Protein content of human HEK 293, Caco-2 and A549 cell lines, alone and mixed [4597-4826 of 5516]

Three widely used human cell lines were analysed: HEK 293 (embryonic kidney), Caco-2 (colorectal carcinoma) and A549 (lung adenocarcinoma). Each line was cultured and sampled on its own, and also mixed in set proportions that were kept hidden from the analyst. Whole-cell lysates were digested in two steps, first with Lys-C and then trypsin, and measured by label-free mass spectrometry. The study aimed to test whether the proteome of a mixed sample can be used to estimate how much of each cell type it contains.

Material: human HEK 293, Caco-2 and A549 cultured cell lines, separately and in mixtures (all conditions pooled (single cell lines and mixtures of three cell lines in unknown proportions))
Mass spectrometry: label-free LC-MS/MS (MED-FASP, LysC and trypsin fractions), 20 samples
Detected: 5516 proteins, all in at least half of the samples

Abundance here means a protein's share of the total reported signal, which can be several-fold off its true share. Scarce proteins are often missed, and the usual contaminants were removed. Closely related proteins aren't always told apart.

4597. ATR Serine/threonine-protein kinase ATR [Q13535]  8.7 ppm, detected in 17 of 20
4598. ZNF384 Zinc finger protein 384 [Q8TF68]  8.7 ppm, detected in 18 of 20
4599. RINT1 RAD50-interacting protein 1 [Q6NUQ1]  8.7 ppm, detected in 19 of 20
4600. TRAPPC9 Trafficking protein particle complex subunit 9 [Q96Q05]  8.7 ppm
4601. CA8 Carbonic anhydrase-related protein [P35219]  8.7 ppm, detected in 18 of 20
4602. SFXN5 Sideroflexin-5 [Q8TD22]  8.7 ppm, detected in 16 of 20
4603. ZFYVE16 Zinc finger FYVE domain-containing protein 16 [Q7Z3T8]  8.7 ppm, detected in 19 of 20
4604. DOCK9 Dedicator of cytokinesis protein 9 [Q9BZ29]  8.6 ppm, detected in 18 of 20
4605. RBCK1 RanBP-type and C3HC4-type zinc finger-containing protein 1 [Q9BYM8]  8.6 ppm, detected in 17 of 20
4606. JTB Protein JTB [O76095]  8.6 ppm, detected in 17 of 20
4607. OARD1 ADP-ribose glycohydrolase OARD1 [Q9Y530]  8.6 ppm
4608. SEZ6L2 Seizure 6-like protein 2 [Q6UXD5]  8.6 ppm, detected in 19 of 20
4609. ATP2C1 Calcium-transporting ATPase type 2C member 1 [P98194]  8.6 ppm
4610. FGFR4 Fibroblast growth factor receptor 4 [P22455]  8.6 ppm, detected in 19 of 20
4611. MRPS12 Small ribosomal subunit protein uS12m [O15235]  8.6 ppm, detected in 19 of 20
4612. DOHH Deoxyhypusine hydroxylase [Q9BU89]  8.6 ppm, detected in 18 of 20
4613. CHD2 Chromodomain-helicase-DNA-binding protein 2 [O14647]  8.6 ppm, detected in 19 of 20
4614. PRKAR2B cAMP-dependent protein kinase type II-beta regulatory subunit [P31323]  8.6 ppm, detected in 17 of 20
4615. TLK2 Serine/threonine-protein kinase tousled-like 2 [Q86UE8]  8.6 ppm, detected in 19 of 20
4616. AP1M2 AP-1 complex subunit mu-2 [Q9Y6Q5]  8.5 ppm, detected in 16 of 20
4617. POLD3 DNA polymerase delta subunit 3 [Q15054]  8.5 ppm
4618. GDPD1 Lysophospholipase D GDPD1 [Q8N9F7]  8.5 ppm, detected in 16 of 20
4619. PNISR Arginine/serine-rich protein PNISR [Q8TF01]  8.5 ppm
4620. YTHDF3 YTH domain-containing family protein 3 [Q7Z739]  8.4 ppm
4621. PRMT7 Protein arginine N-methyltransferase 7 [Q9NVM4]  8.4 ppm, detected in 19 of 20
4622. ABLIM1 Actin-binding LIM protein 1 [O14639]  8.4 ppm, detected in 19 of 20
4623. STAU2 Double-stranded RNA-binding protein Staufen homolog 2 [Q9NUL3]  8.4 ppm
4624. CIAO3 Cytosolic iron-sulfur assembly component 3 [Q9H6Q4]  8.4 ppm
4625. MYO15B Unconventional myosin-XVB [Q96JP2]  8.4 ppm, detected in 16 of 20
4626. TOR1B Torsin-1B [O14657]  8.4 ppm, detected in 19 of 20
4627. LIPT2 Octanoyl-[acyl-carrier-protein]:protein N-octanoyltransferase LIPT2, mitochondrial [A6NK58]  8.4 ppm
4628. DOLPP1 Dolichyldiphosphatase 1 [Q86YN1]  8.4 ppm
4629. CRIPT Cysteine-rich PDZ-binding protein [Q9P021]  8.4 ppm
4630. RIPOR1 Rho family-interacting cell polarization regulator 1 [Q6ZS17]  8.4 ppm, detected in 18 of 20
4631. MORF4L2 Mortality factor 4-like protein 2 [Q15014]  8.4 ppm
4632. RBP7 Retinoid-binding protein 7 [Q96R05]  8.4 ppm, detected in 18 of 20
4633. ARL6IP4 ADP-ribosylation factor-like protein 6-interacting protein 4 [Q66PJ3]  8.4 ppm, detected in 15 of 20
4634. MET Hepatocyte growth factor receptor [P08581]  8.4 ppm, detected in 18 of 20
4635. STX17 Syntaxin-17 [P56962]  8.3 ppm
4636. CCNA2 Cyclin-A2 [P20248]  8.3 ppm, detected in 19 of 20
4637. RPRD2 Regulation of nuclear pre-mRNA domain-containing protein 2 [Q5VT52]  8.3 ppm
4638. PRKD2 Serine/threonine-protein kinase D2 [Q9BZL6]  8.3 ppm
4639. PUSL1 tRNA pseudouridine synthase-like 1 [Q8N0Z8]  8.3 ppm
4640. NFKB1 Nuclear factor NF-kappa-B p105 subunit [P19838]  8.3 ppm, detected in 18 of 20
4641. TMEM209 Transmembrane protein 209 [Q96SK2]  8.3 ppm
4642. HSPA13 Heat shock 70 kDa protein 13 [P48723]  8.3 ppm
4643. TMEM208 Transmembrane protein 208 [Q9BTX3]  8.3 ppm, detected in 19 of 20
4644. DAXX Death domain-associated protein 6 [Q9UER7]  8.3 ppm, detected in 19 of 20
4645. CDH2 Cadherin-2 [P19022]  8.3 ppm, detected in 16 of 20
4646. EMC8 ER membrane protein complex subunit 8 [O43402]  8.3 ppm
4647. MICAL3 [F-actin]-monooxygenase MICAL3 [Q7RTP6]  8.3 ppm, detected in 18 of 20
4648. PEX10 Peroxisome biogenesis factor 10 [O60683]  8.2 ppm, detected in 14 of 20
4649. NAA16 N-alpha-acetyltransferase 16, NatA auxiliary subunit [Q6N069]  8.2 ppm, detected in 16 of 20
4650. NIBAN1 Protein Niban 1 [Q9BZQ8]  8.2 ppm, detected in 17 of 20
4651. BCAP29 B-cell receptor-associated protein 29 [Q9UHQ4]  8.2 ppm
4652. RAB3B Ras-related protein Rab-3B [P20337]  8.2 ppm
4653. GCAT 2-amino-3-ketobutyrate coenzyme A ligase, mitochondrial [O75600]  8.2 ppm, detected in 19 of 20
4654. ZNG1A/ZNG1B Zinc-regulated GTPase metalloprotein activator 1A [Q9BRT8]  8.2 ppm
4655. RIOK1 Serine/threonine-protein kinase RIO1 [Q9BRS2]  8.2 ppm, detected in 19 of 20
4656. DOCK10 Dedicator of cytokinesis protein 10 [Q96BY6]  8.2 ppm, detected in 19 of 20
4657. ASDURF ASNSD1 upstream open reading frame protein [L0R819]  8.2 ppm, detected in 18 of 20
4658. WDR74 WD repeat-containing protein 74 [Q6RFH5]  8.2 ppm, detected in 17 of 20
4659. NT5E 5'-nucleotidase [P21589]  8.1 ppm, detected in 16 of 20
4660. RFTN1 Raftlin [Q14699]  8.1 ppm
4661. TMEM161A Transmembrane protein 161A [Q9NX61]  8.1 ppm, detected in 16 of 20
4662. MT-ATP8 ATP synthase F(0) complex subunit 8 [P03928]  8.1 ppm, detected in 19 of 20
4663. SNX18 Sorting nexin-18 [Q96RF0]  8.1 ppm
4664. TM4SF20 Transmembrane 4 L6 family member 20 [Q53R12]  8.1 ppm, detected in 14 of 20
4665. MBD2 Methyl-CpG-binding domain protein 2 [Q9UBB5]  8.1 ppm, detected in 16 of 20
4666. CETN2 Centrin-2 [P41208]  8.1 ppm, detected in 18 of 20
4667. TUSC3 Dolichyl-diphosphooligosaccharide--protein glycosyltransferase subunit TUSC3 [Q13454]  8.1 ppm, detected in 12 of 20
4668. REPIN1 DNA-binding protein REPIN1 [Q9BWE0]  8.1 ppm, detected in 19 of 20
4669. UQCRHL/UQCRH Cytochrome b-c1 complex subunit 6-like, mitochondrial [A0A096LP55]  8.1 ppm, detected in 16 of 20
4670. TMCO6 Transmembrane and coiled-coil domain-containing protein 6 [Q96DC7]  8 ppm
4671. TAMM41 Phosphatidate cytidylyltransferase, mitochondrial [Q96BW9]  8 ppm
4672. PAK1 Serine/threonine-protein kinase PAK 1 [Q13153]  8 ppm
4673. L1RE1 LINE-1 retrotransposable element ORF1 protein [Q9UN81]  8 ppm, detected in 17 of 20
4674. TRIM24 Transcription intermediary factor 1-alpha [O15164]  8 ppm
4675. FLCN Folliculin [Q8NFG4]  8 ppm, detected in 19 of 20
4676. RB1CC1 RB1-inducible coiled-coil protein 1 [Q8TDY2]  8 ppm, detected in 11 of 20
4677. RIPK1 Receptor-interacting serine/threonine-protein kinase 1 [Q13546]  8 ppm, detected in 18 of 20
4678. ACSL5 Long-chain-fatty-acid--CoA ligase 5 [Q9ULC5]  8 ppm, detected in 16 of 20
4679. RNF121 E3 ubiquitin ligase RNF121 [Q9H920]  8 ppm
4680. AP4E1 AP-4 complex subunit epsilon-1 [Q9UPM8]  8 ppm, detected in 19 of 20
4681. TMEM50A Transmembrane protein 50A [O95807]  8 ppm
4682. CRELD1 Protein disulfide isomerase CRELD1 [Q96HD1]  7.9 ppm, detected in 12 of 20
4683. NISCH Nischarin [Q9Y2I1]  7.9 ppm
4684. ENTPD6 Ectonucleoside triphosphate diphosphohydrolase 6 [O75354]  7.9 ppm, detected in 19 of 20
4685. POGLUT2 Protein O-glucosyltransferase 2 [Q6UW63]  7.9 ppm, detected in 17 of 20
4686. GTF2B Transcription initiation factor IIB [Q00403]  7.9 ppm, detected in 15 of 20
4687. GPN3 GPN-loop GTPase 3 [Q9UHW5]  7.9 ppm, detected in 18 of 20
4688. CTU1 Cytoplasmic tRNA 2-thiolation protein 1 [Q7Z7A3]  7.9 ppm
4689. KGD4 Alpha-ketoglutarate dehydrogenase component 4 [P82909]  7.9 ppm, detected in 18 of 20
4690. TSC22D2 TSC22 domain family protein 2 [O75157]  7.9 ppm
4691. SDHAF1 Succinate dehydrogenase assembly factor 1, mitochondrial [A6NFY7]  7.9 ppm, detected in 19 of 20
4692. DSC2 Desmocollin-2 [Q02487]  7.8 ppm, detected in 18 of 20
4693. GLE1 mRNA export factor GLE1 [Q53GS7]  7.8 ppm, detected in 19 of 20
4694. PALM2AKAP2 PALM2-AKAP2 fusion protein [Q9Y2D5]  7.8 ppm, detected in 17 of 20
4695. CTU2 Cytoplasmic tRNA 2-thiolation protein 2 [Q2VPK5]  7.8 ppm, detected in 19 of 20
4696. NOM1 Nucleolar MIF4G domain-containing protein 1 [Q5C9Z4]  7.8 ppm, detected in 18 of 20
4697. MAPKAPK3 MAP kinase-activated protein kinase 3 [Q16644]  7.8 ppm, detected in 17 of 20
4698. RPS19BP1 Active regulator of SIRT1 [Q86WX3]  7.8 ppm, detected in 17 of 20
4699. SLC7A11 Cystine/glutamate transporter [Q9UPY5]  7.8 ppm, detected in 15 of 20
4700. WRAP53 Telomerase Cajal body protein 1 [Q9BUR4]  7.7 ppm
4701. MPP7 MAGUK p55 subfamily member 7 [Q5T2T1]  7.7 ppm, detected in 18 of 20
4702. POLR2K DNA-directed RNA polymerases I, II, and III subunit RPABC4 [P53803]  7.7 ppm, detected in 18 of 20
4703. CTNNAL1 Alpha-catulin [Q9UBT7]  7.7 ppm, detected in 18 of 20
4704. CEP76 Centrosomal protein of 76 kDa [Q8TAP6]  7.7 ppm
4705. SP3 Transcription factor Sp3 [Q02447]  7.7 ppm
4706. MAPK13 Mitogen-activated protein kinase 13 [O15264]  7.7 ppm, detected in 15 of 20
4707. RNF13 E3 ubiquitin-protein ligase RNF13 [O43567]  7.7 ppm, detected in 14 of 20
4708. ATP13A3 Polyamine-transporting ATPase 13A3 [Q9H7F0]  7.7 ppm
4709. PCSK9 Proprotein convertase subtilisin/kexin type 9 [Q8NBP7]  7.7 ppm, detected in 17 of 20
4710. FPGS Folylpolyglutamate synthase, mitochondrial [Q05932]  7.7 ppm, detected in 18 of 20
4711. RAB11FIP5 Rab11 family-interacting protein 5 [Q9BXF6]  7.7 ppm, detected in 18 of 20
4712. PARP2 Poly [ADP-ribose] polymerase 2 [Q9UGN5]  7.7 ppm, detected in 18 of 20
4713. PRPF18 Pre-mRNA-splicing factor 18 [Q99633]  7.6 ppm, detected in 19 of 20
4714. RBM19 Probable RNA-binding protein 19 [Q9Y4C8]  7.6 ppm
4715. ACAD10 Acyl-CoA dehydrogenase family member 10 [Q6JQN1]  7.6 ppm
4716. PECR Peroxisomal trans-2-enoyl-CoA reductase [Q9BY49]  7.6 ppm, detected in 13 of 20
4717. CLCN5 H(+)/Cl(-) exchange transporter 5 [P51795]  7.6 ppm, detected in 12 of 20
4718. GRB7 Growth factor receptor-bound protein 7 [Q14451]  7.6 ppm, detected in 15 of 20
4719. USP28 Ubiquitin carboxyl-terminal hydrolase 28 [Q96RU2]  7.6 ppm, detected in 18 of 20
4720. HDAC3 Histone deacetylase 3 [O15379]  7.6 ppm, detected in 16 of 20
4721. MED15 Mediator of RNA polymerase II transcription subunit 15 [Q96RN5]  7.6 ppm
4722. PEX1 Peroxisomal ATPase PEX1 [O43933]  7.6 ppm, detected in 18 of 20
4723. CCZ1/CCZ1B Vacuolar fusion protein CCZ1 homolog [P86791]  7.6 ppm, detected in 15 of 20
4724. POFUT2 GDP-fucose protein O-fucosyltransferase 2 [Q9Y2G5]  7.6 ppm, detected in 19 of 20
4725. EPN2 Epsin-2 [O95208]  7.6 ppm
4726. STX6 Syntaxin-6 [O43752]  7.6 ppm, detected in 19 of 20
4727. ATXN3 Ataxin-3 [P54252]  7.6 ppm
4728. HIRIP3 HIRA-interacting protein 3 [Q9BW71]  7.5 ppm, detected in 19 of 20
4729. XRN1 5'-3' exoribonuclease 1 [Q8IZH2]  7.5 ppm, detected in 19 of 20
4730. DMD Dystrophin [P11532]  7.5 ppm, detected in 13 of 20
4731. FCHO2 F-BAR domain only protein 2 [Q0JRZ9]  7.5 ppm, detected in 19 of 20
4732. APIP Methylthioribulose-1-phosphate dehydratase [Q96GX9]  7.5 ppm
4733. AIDA Axin interactor, dorsalization-associated protein [Q96BJ3]  7.5 ppm
4734. USP3 Ubiquitin carboxyl-terminal hydrolase 3 [Q9Y6I4]  7.5 ppm, detected in 17 of 20
4735. ARID3B AT-rich interactive domain-containing protein 3B [Q8IVW6]  7.5 ppm, detected in 15 of 20
4736. TIMM21 Mitochondrial import inner membrane translocase subunit Tim21 [Q9BVV7]  7.5 ppm
4737. FOXP4 Forkhead box protein P4 [Q8IVH2]  7.5 ppm
4738. CEP97 Centrosomal protein of 97 kDa [Q8IW35]  7.5 ppm, detected in 15 of 20
4739. SETDB1 Histone-lysine N-methyltransferase SETDB1 [Q15047]  7.4 ppm, detected in 15 of 20
4740. TMEM131 Transmembrane protein 131 [Q92545]  7.4 ppm, detected in 17 of 20
4741. CENPM Centromere protein M [Q9NSP4]  7.4 ppm
4742. CHPT1 Cholinephosphotransferase 1 [Q8WUD6]  7.4 ppm, detected in 17 of 20
4743. ITPR1 Inositol 1,4,5-trisphosphate-gated calcium channel ITPR1 [Q14643]  7.4 ppm, detected in 19 of 20
4744. MAP7D1 MAP7 domain-containing protein 1 [Q3KQU3]  7.4 ppm
4745. GSTT2B/GSTT2 Glutathione S-transferase theta-2B [P0CG30]  7.4 ppm, detected in 16 of 20
4746. TRMT11 tRNA (guanine(10)-N(2))-methyltransferase TRMT11 [Q7Z4G4]  7.4 ppm, detected in 19 of 20
4747. RNF25 E3 ubiquitin-protein ligase RNF25 [Q96BH1]  7.4 ppm, detected in 14 of 20
4748. ASAP1 Arf-GAP with SH3 domain, ANK repeat and PH domain-containing protein 1 [Q9ULH1]  7.4 ppm, detected in 18 of 20
4749. TUBGCP6 Gamma-tubulin complex component 6 [Q96RT7]  7.4 ppm
4750. ASF1B Histone chaperone ASF1B [Q9NVP2]  7.4 ppm, detected in 14 of 20
4751. XIAP E3 ubiquitin-protein ligase XIAP [P98170]  7.3 ppm
4752. FYTTD1 UAP56-interacting factor [Q96QD9]  7.3 ppm
4753. SNRNP27 U4/U6.U5 small nuclear ribonucleoprotein 27 kDa protein [Q8WVK2]  7.3 ppm
4754. GDPGP1 GDP-D-glucose phosphorylase 1 [Q6ZNW5]  7.3 ppm, detected in 17 of 20
4755. SEC61A2 Protein transport protein Sec61 subunit alpha isoform 2 [Q9H9S3]  7.3 ppm, detected in 19 of 20
4756. COL1A1 Collagen alpha-1(I) chain [P02452]  7.3 ppm
4757. MAN1A1 Mannosyl-oligosaccharide 1,2-alpha-mannosidase IA [P33908]  7.3 ppm, detected in 19 of 20
4758. TIMM10 Mitochondrial import inner membrane translocase subunit Tim10 [P62072]  7.3 ppm
4759. TTF2 Transcription termination factor 2 [Q9UNY4]  7.3 ppm, detected in 18 of 20
4760. ALKBH4 Alpha-ketoglutarate-dependent dioxygenase alkB homolog 4 [Q9NXW9]  7.3 ppm
4761. PPFIBP2 Liprin-beta-2 [Q8ND30]  7.2 ppm, detected in 19 of 20
4762. SMG7 Nonsense-mediated mRNA decay factor SMG7 [Q92540]  7.2 ppm
4763. SRGAP1 SLIT-ROBO Rho GTPase-activating protein 1 [Q7Z6B7]  7.2 ppm, detected in 19 of 20
4764. CENPK Centromere protein K [Q9BS16]  7.2 ppm, detected in 18 of 20
4765. CKAP2 Cytoskeleton-associated protein 2 [Q8WWK9]  7.2 ppm, detected in 18 of 20
4766. ERBB2 Receptor tyrosine-protein kinase erbB-2 [P04626]  7.2 ppm, detected in 16 of 20
4767. MED17 Mediator of RNA polymerase II transcription subunit 17 [Q9NVC6]  7.2 ppm, detected in 18 of 20
4768. NCOR2 Nuclear receptor corepressor 2 [Q9Y618]  7.2 ppm
4769. DHRS2 Dehydrogenase/reductase SDR family member 2, mitochondrial [Q13268]  7.2 ppm
4770. ZWINT Outer kinetochore KNL1 complex subunit ZWINT [O95229]  7.2 ppm, detected in 19 of 20
4771. DIPK2A Divergent protein kinase domain 2A [Q8NDZ4]  7.2 ppm, detected in 17 of 20
4772. MAX Protein max [P61244]  7.2 ppm
4773. RIOX2 Ribosomal oxygenase 2 [Q8IUF8]  7.2 ppm
4774. NUBP1 Cytosolic Fe-S cluster assembly factor NUBP1 [P53384]  7.1 ppm, detected in 18 of 20
4775. PTGS2 Prostaglandin G/H synthase 2 [P35354]  7.1 ppm, detected in 16 of 20
4776. ACYP1 Acylphosphatase-1 [P07311]  7.1 ppm, detected in 19 of 20
4777. ZC3H7A Zinc finger CCCH domain-containing protein 7A [Q8IWR0]  7.1 ppm
4778. TONSL Tonsoku-like protein [Q96HA7]  7.1 ppm, detected in 19 of 20
4779. ARMH3 Armadillo-like helical domain-containing protein 3 [Q5T2E6]  7.1 ppm, detected in 15 of 20
4780. WASH6P/WASH3P/WASH2P/… WAS protein family homolog 6 [Q9NQA3]  7.1 ppm, detected in 19 of 20
4781. RBM7 RNA-binding protein 7 [Q9Y580]  7.1 ppm, detected in 12 of 20
4782. VPS39 Vam6/Vps39-like protein [Q96JC1]  7.1 ppm, detected in 12 of 20
4783. TMSB10 Thymosin beta-10 [P63313]  7.1 ppm, detected in 10 of 20
4784. TDP2 Tyrosyl-DNA phosphodiesterase 2 [O95551]  7.1 ppm
4785. MOCS1 Molybdenum cofactor biosynthesis protein 1 [Q9NZB8]  7.1 ppm, detected in 14 of 20
4786. GFER FAD-linked sulfhydryl oxidase ALR [P55789]  7.1 ppm
4787. TRPM4 Transient receptor potential cation channel subfamily M member 4 [Q8TD43]  7.1 ppm
4788. ANXA13 Annexin A13 [P27216]  7.1 ppm, detected in 16 of 20
4789. GPC1 Glypican-1 [P35052]  7 ppm, detected in 17 of 20
4790. PTPN2 Tyrosine-protein phosphatase non-receptor type 2 [P17706]  7 ppm, detected in 18 of 20
4791. SLC38A7 Sodium-coupled neutral amino acid transporter 7 [Q9NVC3]  7 ppm, detected in 19 of 20
4792. MTIF2 Translation initiation factor IF-2, mitochondrial [P46199]  7 ppm
4793. DOLK Dolichol kinase [Q9UPQ8]  7 ppm, detected in 17 of 20
4794. STK38/STK38L Serine/threonine-protein kinase 38 [Q15208]  7 ppm, detected in 18 of 20
4795. DHRS1 Dehydrogenase/reductase SDR family member 1 [Q96LJ7]  7 ppm, detected in 19 of 20
4796. CENPH Centromere protein H [Q9H3R5]  7 ppm, detected in 19 of 20
4797. EIPR1 EARP and GARP complex-interacting protein 1 [Q53HC9]  7 ppm
4798. USP12 Ubiquitin carboxyl-terminal hydrolase 12 [O75317]  7 ppm
4799. INA Alpha-internexin [Q16352]  7 ppm, detected in 16 of 20
4800. SLC38A10 Solute carrier family 38 member 10 [Q9HBR0]  7 ppm
4801. DGKE Diacylglycerol kinase epsilon [P52429]  7 ppm, detected in 18 of 20
4802. LMBRD1 Lysosomal cobalamin transport escort protein LMBD1 [Q9NUN5]  7 ppm, detected in 17 of 20
4803. RAF1 RAF proto-oncogene serine/threonine-protein kinase [P04049]  7 ppm, detected in 19 of 20
4804. INPP5K Inositol polyphosphate 5-phosphatase K [Q9BT40]  7 ppm, detected in 14 of 20
4805. NCOA7 Nuclear receptor coactivator 7 [Q8NI08]  7 ppm, detected in 18 of 20
4806. TMBIM1 Protein lifeguard 3 [Q969X1]  6.9 ppm, detected in 19 of 20
4807. FEZ2 Fasciculation and elongation protein zeta-2 [Q9UHY8]  6.9 ppm, detected in 16 of 20
4808. SMUG1 Single-strand selective monofunctional uracil DNA glycosylase [Q53HV7]  6.9 ppm, detected in 17 of 20
4809. MRPL51 Large ribosomal subunit protein mL51 [Q4U2R6]  6.9 ppm, detected in 16 of 20
4810. ENGASE Cytosolic endo-beta-N-acetylglucosaminidase [Q8NFI3]  6.9 ppm, detected in 15 of 20
4811. PPP1R14A Protein phosphatase 1 regulatory subunit 14A [Q96A00]  6.9 ppm, detected in 12 of 20
4812. ZDHHC18 Palmitoyltransferase ZDHHC18 [Q9NUE0]  6.9 ppm
4813. ZBED1 E3 SUMO-protein ligase ZBED1 [O96006]  6.9 ppm
4814. ACOT8 Acyl-coenzyme A thioesterase 8 [O14734]  6.9 ppm, detected in 19 of 20
4815. BUB1B Mitotic checkpoint serine/threonine-protein kinase BUB1 beta [O60566]  6.9 ppm, detected in 17 of 20
4816. CHMP6 Charged multivesicular body protein 6 [Q96FZ7]  6.8 ppm, detected in 15 of 20
4817. XYLT2 Xylosyltransferase 2 [Q9H1B5]  6.8 ppm, detected in 17 of 20
4818. MGRN1 E3 ubiquitin-protein ligase MGRN1 [O60291]  6.8 ppm
4819. FBXO44 F-box only protein 44 [Q9H4M3]  6.8 ppm, detected in 15 of 20
4820. UCKL1 Uridine-cytidine kinase-like 1 [Q9NWZ5]  6.8 ppm, detected in 19 of 20
4821. PACSIN1 Protein kinase C and casein kinase substrate in neurons protein 1 [Q9BY11]  6.8 ppm
4822. UNC119B Protein unc-119 homolog B [A6NIH7]  6.8 ppm, detected in 18 of 20
4823. FUT8 Alpha-(1,6)-fucosyltransferase [Q9BYC5]  6.8 ppm
4824. TARS3 Threonine--tRNA ligase 2, cytoplasmic [A2RTX5]  6.8 ppm, detected in 15 of 20
4825. UNC93B1 Protein unc-93 homolog B1 [Q9H1C4]  6.7 ppm, detected in 18 of 20
4826. SLC1A1 Excitatory amino acid transporter 3 [P43005]  6.7 ppm, detected in 19 of 20